# TG 22:5_30:0

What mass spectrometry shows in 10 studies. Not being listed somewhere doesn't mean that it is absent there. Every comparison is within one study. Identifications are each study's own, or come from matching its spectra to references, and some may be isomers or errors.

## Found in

blood plasma (Homo sapiens) | 3 studies
blood serum (Homo sapiens) | 1 study
umbilical cord blood plasma (Homo sapiens) | 1 study
MCF-7 cells (Homo sapiens) | 1 study
T-47D cells (Homo sapiens) | 1 study
A549 cells (Homo sapiens) | 1 study
liver (Mus musculus) | 1 study
white adipose tissue (Myotis lucifugus) | 1 study

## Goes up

bone marrow-derived macrophages from male C57BL/6J mice | TLR2 ligand (48 h) vs no ligand, both preloaded with acetylated LDL | 1.9-fold (n=4)
bone marrow-derived macrophages from male C57BL/6J mice | TLR3 ligand (48 h) vs no ligand, both preloaded with acetylated LDL | 5.2-fold (n=4)
bone marrow-derived macrophages from male C57BL/6J mice | TLR4 ligand (48 h) vs no ligand, both preloaded with acetylated LDL | 6.5-fold (n=4)
bone marrow-derived macrophages from male C57BL/6J mice | TLR7 ligand (48 h) vs no ligand, both preloaded with acetylated LDL | 6-fold (n=4)
bone marrow-derived macrophages from male C57BL/6J mice | TLR9 ligand (48 h) vs no ligand, both preloaded with acetylated LDL | 1.7-fold (n=4)
bone marrow-derived macrophages differentiated in culture from C57BL/6J mice | TLR3 ligand (24 h) vs untreated | quantified only in TLR3 24 h (n=4)
bone marrow-derived macrophages differentiated in culture from C57BL/6J mice | TLR2 ligand (48 h) vs untreated | 2.6-fold (n=4)
bone marrow-derived macrophages differentiated in culture from C57BL/6J mice | TLR3 ligand (48 h) vs untreated | 34-fold (n=4)
bone marrow-derived macrophages differentiated in culture from C57BL/6J mice | TLR4 ligand (48 h) vs untreated | 16-fold (n=4)
bone marrow-derived macrophages differentiated in culture from C57BL/6J mice | TLR7 ligand (48 h) vs untreated | 4.3-fold (n=4)
human MCF-7 breast cancer cells | giredestrant (7 days) vs DMSO | 1.8-fold (n=4)
human MCF-7 breast cancer cells | giredestrant (1 nM, 7 days) vs DMSO | 3.3-fold (n=4)
human MCF-7 breast cancer cells | palbociclib (200 nM, 7 days) vs DMSO | 1.6-fold (n=4)
human MCF-7 breast cancer cells | giredestrant plus palbociclib (7 days) vs DMSO | 6.4-fold (n=4)
human T-47D breast cancer cells | giredestrant (1 nM, 7 days) vs DMSO | 1.8-fold (n=4)
human T-47D breast cancer cells | giredestrant plus palbociclib (7 days) vs DMSO | 2-fold (n=4)

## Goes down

liver of adult male mice | chronic 10% CCl4 vs olive oil control | 1.9-fold (n=6)